**Arabidopsis thaliana LSM6A, Sm-like protein LSM6A**

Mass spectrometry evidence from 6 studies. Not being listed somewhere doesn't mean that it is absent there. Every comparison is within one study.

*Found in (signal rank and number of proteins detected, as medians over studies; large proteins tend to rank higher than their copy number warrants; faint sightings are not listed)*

- root  no. 2000 of 7600 (3 studies, 860 to 2300)
- seedling  no. 3400 of 5800 (1 study)
- whole plant  no. 4500 of 8500 (2 studies, 4300 to 4700)

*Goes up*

- nitrogen starvation vs control with nitrogen, in atg5 knockout, in Arabidopsis thaliana plants: 1.6x (n=4)